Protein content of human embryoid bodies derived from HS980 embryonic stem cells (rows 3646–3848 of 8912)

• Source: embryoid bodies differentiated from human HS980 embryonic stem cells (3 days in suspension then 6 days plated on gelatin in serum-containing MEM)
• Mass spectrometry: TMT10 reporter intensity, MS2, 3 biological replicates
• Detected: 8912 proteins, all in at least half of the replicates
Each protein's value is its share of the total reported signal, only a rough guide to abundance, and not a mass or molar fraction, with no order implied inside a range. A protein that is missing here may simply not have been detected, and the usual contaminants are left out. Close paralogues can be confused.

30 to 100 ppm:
ABHD10; ACAA1; ACBD7; AFF4; AGAP3; AGPAT4; AKR1C1; APTX.
ARK2N; ARL2; ATE1; ATG7; ATP5IF1; AVL9; BCKDK; BPHL.
BRAP; BRCC3; BSDC1; C11orf98; C1GALT1; CA3; CAVIN3; CCDC80.
CCDC9; CD276; CDC123; CDCA8; CDKN1C; CDYL; CEP55; CFAP20.
CHEK1; CLEC16A; CLEC3B; CLSTN1; CMIP; COIL; COMT; COPZ1.
CORO1A; COX6B1; CRYBG1; CUL7; CUTA; CYB5A; CYC1; DNA2.
DNAJA3; DOCK6; DPF2; DPPA4; DPYSL4; DSCC1; DSN1; DTD1.
DTX3L; DYM; EIF1/EIF1B; EMC2; EPHB4; EPS8; EXOSC2; EXOSC6.
EXOSC7; EXT2; FBXO22; FILIP1L; FKBP2; FKBP9; FOXK1; FRG1.
GABPA; GALNS; GGCX; GNG5; GNPNAT1; GOLIM4; GOSR2; GPRASP2.
GRK2; GRWD1; GTPBP10; HAUS3; HAUS5; HNMT; HSD17B11; IDH3G.
IKBKB; INPP5B; INTS12; INTS6; IRF3; KCTD15; KDM2B; KEAP1.
KHDRBS3; KTI12; LGALS3BP; LPCAT3; LSM12; MAN2B1; MECR; MED23.
MED24; MEN1; MEPCE; METTL2B; MIF; MPP7; MRPS23; MRPS30.
MRPS9; MTPAP; NCAPD3; NCOA2; NDUFS7; NELFE; NFKB1; NIT1.
NKAP; NOB1; NOM1; NOVA2; NPEPL1; NSA2; NSRP1; NSUN5.
OSBPL5; PAFAH1B2; PARD6B; PGM2L1; PHPT1; PI4K2A; PIGK; PIR.
PMS2; POFUT2; POLA2; POLI; POLR1G; POLR2J; POM121C; PPM1A.
PPP1R12C; PRPSAP2; PUDP; PYCARD; RAB12; RAB34; RAB5A; RAB5B.
RABGEF1; RALGAPB; RAP2B; RAPH1; RELA; RFX1; RMDN1; RPS6KB2.
RSBN1L; RSRC1; RUFY3; SEC61B; SHC1; SLC12A9; SMAD2; SMPDL3A.
SOAT1; SPAG7; SPC25; SRPK2; STAM2; STRN4; SUN1; SUPV3L1.
TBC1D10B; TBC1D2; TCEAL5; TELO2; TENT4B; TIAM1; TMEM33; TNIK.
TOM1; TOP3B; TRAF2; TRAM1; TRIM26; TRIM56; TRMT61A; TSTD1.
TTC19; UBE3C; VRTN; WDR37; WDR4; WDSUB1; YBX3; ZDHHC13.
ZNF384; ZRSR2; ZWILCH.